**Plasmodium falciparum PF3D7_0723600 Proteasome assembly chaperone 4, putative**

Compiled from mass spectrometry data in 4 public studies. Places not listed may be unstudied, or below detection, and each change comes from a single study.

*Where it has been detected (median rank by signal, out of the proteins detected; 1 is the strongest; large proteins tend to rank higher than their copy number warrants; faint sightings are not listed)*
asexual blood stage (Plasmodium falciparum with Homo sapiens)	no. 1400 of 5900 (1 study)
cultured cells	no. 1500 of 3800 (2 studies, 960 to 2000)

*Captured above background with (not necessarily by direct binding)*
PfSAMS-GFP-BirA pull-down vs wild-type NF54 control pull-down — streptavidin pull-downs from schizont-stage Plasmodium falciparum NF54 parasites cultured in human erythrocytes — quantified only in PfSAMS BioID (n=3)